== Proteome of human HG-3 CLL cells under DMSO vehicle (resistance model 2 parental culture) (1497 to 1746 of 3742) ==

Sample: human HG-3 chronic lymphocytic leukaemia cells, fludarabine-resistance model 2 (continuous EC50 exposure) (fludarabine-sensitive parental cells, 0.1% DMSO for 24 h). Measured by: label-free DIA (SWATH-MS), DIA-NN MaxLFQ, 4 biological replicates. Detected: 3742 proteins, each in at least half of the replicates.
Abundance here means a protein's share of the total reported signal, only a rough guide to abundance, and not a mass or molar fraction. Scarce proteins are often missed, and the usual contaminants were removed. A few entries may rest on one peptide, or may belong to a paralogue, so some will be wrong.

Symbol	Name	Amount (%)
MMS19	MMS19 nucleotide excision repair protein homolog	0.013
GHITM	Growth hormone-inducible transmembrane protein	0.013
ACOT9	Acyl-coenzyme A thioesterase 9, mitochondrial	0.013
CBX5	Chromobox protein homolog 5	0.013
NDUFA9	NADH dehydrogenase [ubiquinone] 1 alpha subcomplex subunit 9, mitochondrial	0.013
EDC4	Enhancer of mRNA-decapping protein 4	0.013
PWP1	Periodic tryptophan protein 1 homolog	0.013
DNASE2	Deoxyribonuclease-2-alpha	0.013
COX5B	Cytochrome c oxidase subunit 5B, mitochondrial	0.013
GCC2	GRIP and coiled-coil domain-containing protein 2	0.013
MRPL23	Large ribosomal subunit protein uL23m	0.013
PTPN7	Tyrosine-protein phosphatase non-receptor type 7	0.013
PMM2	Phosphomannomutase 2	0.013
EIF3J	Eukaryotic translation initiation factor 3 subunit J	0.013
TMEM263	Transmembrane protein 263	0.013
MRPS2	Small ribosomal subunit protein uS2m	0.013
TBL3	Transducin beta-like protein 3	0.013
MON1A	Vacuolar fusion protein MON1 homolog A	0.013
FTL	Ferritin light chain	0.013
SEC61A1	Protein transport protein Sec61 subunit alpha isoform 1	0.013
SLC27A4	Long-chain fatty acid transport protein 4	0.013
SDHB	Succinate dehydrogenase [ubiquinone] iron-sulfur subunit, mitochondrial	0.013
MRPL45	Large ribosomal subunit protein mL45	0.013
ECHDC1	Ethylmalonyl-CoA decarboxylase	0.013
RABEP2	Rab GTPase-binding effector protein 2	0.013
SRRM1	Serine/arginine repetitive matrix protein 1	0.013
OGT	UDP-N-acetylglucosamine--peptide N-acetylglucosaminyltransferase 110 kDa subunit	0.013
NCOA5	Nuclear receptor coactivator 5	0.013
LPCAT1	Lysophosphatidylcholine acyltransferase 1	0.013
SLC7A5	Large neutral amino acids transporter small subunit 1	0.013
ASCC3	Activating signal cointegrator 1 complex subunit 3	0.013
FMNL1	Formin-like protein 1	0.013
SNX29	Sorting nexin-29	0.013
ARMC8	Armadillo repeat-containing protein 8	0.013
PDS5B	Sister chromatid cohesion protein PDS5 homolog B	0.013
AP1S1	AP-1 complex subunit sigma-1A	0.013
SSR3	Translocon-associated protein subunit gamma	0.013
MSI2	RNA-binding protein Musashi homolog 2	0.013
MYCBP	c-Myc-binding protein	0.013
WDR5	WD repeat-containing protein 5	0.013
ATP2B1	Plasma membrane calcium-transporting ATPase 1	0.013
UBA6	Ubiquitin-like modifier-activating enzyme 6	0.013
ABR	Active breakpoint cluster region-related protein	0.013
WASF2	Actin-binding protein WASF2	0.013
WDR12	Ribosome biogenesis protein WDR12	0.013
NDUFA8	NADH dehydrogenase [ubiquinone] 1 alpha subcomplex subunit 8	0.013
PYCR2	Pyrroline-5-carboxylate reductase 2	0.013
PRKAR1A	cAMP-dependent protein kinase type I-alpha regulatory subunit	0.013
CCNK	Cyclin-K	0.013
CNOT3	CCR4-NOT transcription complex subunit 3	0.013
NUCB1	Nucleobindin-1	0.013
IRF3	Interferon regulatory factor 3	0.013
RANGRF	Ran guanine nucleotide release factor	0.013
JCHAIN	Immunoglobulin J chain	0.013
PRKAR2A	cAMP-dependent protein kinase type II-alpha regulatory subunit	0.013
FAM98B	Protein FAM98B	0.013
VTA1	Vacuolar protein sorting-associated protein VTA1 homolog	0.013
CLPX	ATP-dependent clpX-like chaperone, mitochondrial	0.013
IRAG2	Inositol 1,4,5-triphosphate receptor associated 2	0.012
LUC7L	Putative RNA-binding protein Luc7-like 1	0.012
SPOUT1	28S rRNA (uridine-N(3))-methyltransferase	0.012
PRRC2A	Protein PRRC2A	0.012
LAMTOR3	Ragulator complex protein LAMTOR3	0.012
SUPT5H	Transcription elongation factor SPT5	0.012
DHX30	ATP-dependent RNA helicase DHX30	0.012
NUP155	Nuclear pore complex protein Nup155	0.012
ZNF706	Zinc finger protein 706	0.012
SEC24A	Protein transport protein Sec24A	0.012
DIP2A	Disco-interacting protein 2 homolog A	0.012
MRE11	Double-strand break repair protein MRE11	0.012
SCO1	Protein SCO1 homolog, mitochondrial	0.012
CSTF1	Cleavage stimulation factor subunit 1	0.012
FAHD2A	Oxaloacetate tautomerase FAHD2A, mitochondrial	0.012
LSM12	Protein LSM12	0.012
GATAD2A	Transcriptional repressor p66-alpha	0.012
HGS	Hepatocyte growth factor-regulated tyrosine kinase substrate	0.012
PML	Protein PML	0.012
PDK3	[Pyruvate dehydrogenase (acetyl-transferring)] kinase isozyme 3, mitochondrial	0.012
MRPS22	Small ribosomal subunit protein mS22	0.012
RAB3GAP2	Rab3 GTPase-activating protein non-catalytic subunit	0.012
IRF5	Interferon regulatory factor 5	0.012
NCBP1	Nuclear cap-binding protein subunit 1	0.012
HLA-DQA2	HLA class II histocompatibility antigen, DQ alpha 2 chain	0.012
CTU2	Cytoplasmic tRNA 2-thiolation protein 2	0.012
RBM27	RNA-binding protein 27	0.012
CNPY2	Protein canopy homolog 2	0.012
UBR7	Putative E3 ubiquitin-protein ligase UBR7	0.012
SQSTM1	Sequestosome-1	0.012
LSR	Lipolysis-stimulated lipoprotein receptor	0.012
ASAH1	Acid ceramidase	0.012
UROD	Uroporphyrinogen decarboxylase	0.012
SKIC8	Superkiller complex protein 8	0.012
HEATR6	HEAT repeat-containing protein 6	0.012
CACTIN	Splicing factor Cactin	0.012
EXOSC9	Exosome complex component RRP45	0.012
SF3B6	Splicing factor 3B subunit 6	0.012
SET	Protein SET	0.012
NPLOC4	Nuclear protein localization protein 4 homolog	0.012
TOP1	DNA topoisomerase 1	0.012
NCAPG	Condensin complex subunit 3	0.012
CCDC6	Coiled-coil domain-containing protein 6	0.012
INTS11	Integrator complex subunit 11	0.012
SEC13	Protein SEC13 homolog	0.012
PPP2R5D	Serine/threonine-protein phosphatase 2A 56 kDa regulatory subunit delta isoform	0.012
POMP	Proteasome maturation protein	0.012
NUP98	Nuclear pore complex protein Nup98-Nup96	0.012
KDM2A	Lysine-specific demethylase 2A	0.012
SUPT6H	Transcription elongation factor SPT6	0.012
PPP4C	Serine/threonine-protein phosphatase 4 catalytic subunit	0.012
DNAJC11	DnaJ homolog subfamily C member 11	0.012
SEPHS2	Selenide, water dikinase 2	0.012
NIP7	60S ribosome subunit biogenesis protein NIP7 homolog	0.012
NIPSNAP2	Protein NipSnap homolog 2	0.012
TIGAR	Fructose-2,6-bisphosphatase TIGAR	0.012
MVD	Diphosphomevalonate decarboxylase	0.012
MALT1	Mucosa-associated lymphoid tissue lymphoma translocation protein 1	0.012
AMPD2	AMP deaminase 2	0.012
COASY	Bifunctional coenzyme A synthase	0.012
RHOT2	Mitochondrial Rho GTPase 2	0.012
PSMG3	Proteasome assembly chaperone 3	0.012
GSDME	Gasdermin-E	0.012
PPT1	Palmitoyl-protein thioesterase 1	0.012
DTD1	D-aminoacyl-tRNA deacylase 1	0.012
RCL1	RNA 3'-terminal phosphate cyclase-like protein	0.012
PRKAG1	5'-AMP-activated protein kinase subunit gamma-1	0.012
SUCLG1	Succinate--CoA ligase [ADP/GDP-forming] subunit alpha, mitochondrial	0.012
KDM1A	Lysine-specific histone demethylase 1A	0.012
ELOB	Elongin-B	0.012
GTF2A2	Transcription initiation factor IIA subunit 2	0.012
HERC4	Probable E3 ubiquitin-protein ligase HERC4	0.012
SAFB2	Scaffold attachment factor B2	0.012
HGH1	Protein HGH1 homolog	0.012
NDRG2	Protein NDRG2	0.012
NRF1	Nuclear respiratory factor 1	0.012
DDX23	Probable ATP-dependent RNA helicase DDX23	0.012
SPTLC1	Serine palmitoyltransferase 1	0.012
PAFAH1B1	Platelet-activating factor acetylhydrolase IB subunit beta	0.012
UBE2L6	Ubiquitin/ISG15-conjugating enzyme E2 L6	0.012
MRPS34	Small ribosomal subunit protein mS34	0.012
RTCA	RNA 3'-terminal phosphate cyclase	0.011
PPP1R18	Phostensin	0.011
SERPINH1	Serpin H1	0.011
QTRT1	Queuine tRNA-ribosyltransferase catalytic subunit 1	0.011
LAMTOR2	Ragulator complex protein LAMTOR2	0.011
CIZ1	Cip1-interacting zinc finger protein	0.011
AP3S1	AP-3 complex subunit sigma-1	0.011
NAA50	N-alpha-acetyltransferase 50	0.011
GLYR1	Cytokine-like nuclear factor N-PAC	0.011
GFUS	GDP-L-fucose synthase	0.011
ILVBL	2-hydroxyacyl-CoA lyase 2	0.011
GPHN	Gephyrin	0.011
VKORC1L1	Vitamin K epoxide reductase complex subunit 1-like protein 1	0.011
MEF2C	Myocyte-specific enhancer factor 2C	0.011
BRI3BP	BRI3-binding protein	0.011
PIK3CD	Phosphatidylinositol 4,5-bisphosphate 3-kinase catalytic subunit delta isoform	0.011
ZC3H11A	Zinc finger CCCH domain-containing protein 11A	0.011
YKT6	Synaptobrevin homolog YKT6	0.011
MRPS25	Small ribosomal subunit protein mS25	0.011
CSTF3	Cleavage stimulation factor subunit 3	0.011
ATP2A2	Sarcoplasmic/endoplasmic reticulum calcium ATPase 2	0.011
LBR	Delta(14)-sterol reductase LBR	0.011
NUP35	Nucleoporin NUP35	0.011
USP47	Ubiquitin carboxyl-terminal hydrolase 47	0.011
RNF40	E3 ubiquitin-protein ligase BRE1B	0.011
PRRC2C	Protein PRRC2C	0.011
PDLIM5	PDZ and LIM domain protein 5	0.011
BRD2	Bromodomain-containing protein 2	0.011
PFDN5	Prefoldin subunit 5	0.011
OGA	Protein O-GlcNAcase	0.011
STXBP3	Syntaxin-binding protein 3	0.011
RFT1	Man(5)GlcNAc(2)-PP-dolichol translocation protein RFT1	0.011
SORL1	Sortilin-related receptor	0.011
PFDN4	Prefoldin subunit 4	0.011
RPS29	Small ribosomal subunit protein uS14	0.011
HSDL2	Hydroxysteroid dehydrogenase-like protein 2	0.011
DDX54	ATP-dependent RNA helicase DDX54	0.011
EFL1	Elongation factor-like GTPase 1	0.011
SMCHD1	Structural maintenance of chromosomes flexible hinge domain-containing protein 1	0.011
UBR4	E3 ubiquitin-protein ligase UBR4	0.011
RNMT	mRNA cap guanine-N(7) methyltransferase	0.011
UBE2N	Ubiquitin-conjugating enzyme E2 N	0.011
WNK1	Serine/threonine-protein kinase WNK1	0.011
SCAMP3	Secretory carrier-associated membrane protein 3	0.011
SMS	Spermine synthase	0.011
HIBCH	3-hydroxyisobutyryl-CoA hydrolase, mitochondrial	0.011
ABCF1	ATP-binding cassette sub-family F member 1	0.011
AK6	Adenylate kinase isoenzyme 6	0.011
CPSF3	Cleavage and polyadenylation specificity factor subunit 3	0.011
PBDC1	Protein PBDC1	0.011
LAGE3	EKC/KEOPS complex subunit LAGE3	0.011
BABAM2	BRISC and BRCA1-A complex member 2	0.011
ERH	Enhancer of rudimentary homolog	0.011
TXNDC9	Thioredoxin domain-containing protein 9	0.011
NOL11	Nucleolar protein 11	0.011
DCAF13	DDB1- and CUL4-associated factor 13	0.011
THYN1	Thymocyte nuclear protein 1	0.011
MRPL49	Large ribosomal subunit protein mL49	0.011
GNL1	Guanine nucleotide-binding protein-like 1	0.011
HMGN1	Non-histone chromosomal protein HMG-14	0.011
CDC123	Translation initiation factor eIF2 assembly protein	0.011
SOD2	Superoxide dismutase [Mn], mitochondrial	0.011
KPNA3	Importin subunit alpha-4	0.011
PTK2B	Protein-tyrosine kinase 2-beta	0.011
STX17	Syntaxin-17	0.011
RTF1	RNA polymerase-associated protein RTF1 homolog	0.011
ARID1A	AT-rich interactive domain-containing protein 1A	0.011
UBXN4	UBX domain-containing protein 4	0.011
ASCC2	Activating signal cointegrator 1 complex subunit 2	0.011
UTP14A	U3 small nucleolar RNA-associated protein 14 homolog A	0.011
ABHD10	Palmitoyl-protein thioesterase ABHD10, mitochondrial	0.011
ISG20	Interferon-stimulated gene 20 kDa protein	0.011
VPS39	Vam6/Vps39-like protein	0.011
PICALM	Phosphatidylinositol-binding clathrin assembly protein	0.011
TOMM22	Mitochondrial import receptor subunit TOM22 homolog	0.011
DCK	Deoxycytidine kinase	0.011
BPNT1	3'(2'),5'-bisphosphate nucleotidase 1	0.011
PLAA	Phospholipase A-2-activating protein	0.011
ERAL1	GTPase Era, mitochondrial	0.011
MTCH1	Mitochondrial carrier homolog 1	0.011
PREB	Guanine nucleotide-exchange factor SEC12	0.011
MT-ND1	NADH-ubiquinone oxidoreductase chain 1	0.011
EML4	Echinoderm microtubule-associated protein-like 4	0.011
STK26	Serine/threonine-protein kinase 26	0.011
FAM136A	Protein FAM136A	0.011
SMAD2	Mothers against decapentaplegic homolog 2	0.011
PTDSS1	Phosphatidylserine synthase 1	0.011
SEC63	Translocation protein SEC63 homolog	0.011
NEK9	Serine/threonine-protein kinase Nek9	0.011
HDAC1	Histone deacetylase 1	0.011
NDUFB1	NADH dehydrogenase [ubiquinone] 1 beta subcomplex subunit 1	0.011
NOL6	Nucleolar protein 6	0.011
ZFR	Zinc finger RNA-binding protein	0.011
ACSL4	Long-chain-fatty-acid--CoA ligase 4	0.011
PEPD	Xaa-Pro dipeptidase	0.011
MRPL27	Large ribosomal subunit protein bL27m	0.011
REEP5	Receptor expression-enhancing protein 5	0.011
LUC7L3	Luc7-like protein 3	0.011
GMPPA	Mannose-1-phosphate guanylyltransferase regulatory subunit alpha	0.011
CIAO2B	Cytosolic iron-sulfur assembly component 2B	0.01
NLE1	Notchless protein homolog 1	0.01
TXLNA	Alpha-taxilin	0.01
UTP15	U3 small nucleolar RNA-associated protein 15 homolog	0.01
IRF2BPL	Probable E3 ubiquitin-protein ligase IRF2BPL	0.01
ESYT2	Extended synaptotagmin-2	0.01
CNOT2	CCR4-NOT transcription complex subunit 2	0.01
AP3D1	AP-3 complex subunit delta-1	0.01
NOC4L	Nucleolar complex protein 4 homolog	0.01
ATP5MK	ATP synthase F(0) complex subunit k, mitochondrial	0.01
FAM98A	Protein FAM98A	0.01
SEC23IP	SEC23-interacting protein	0.01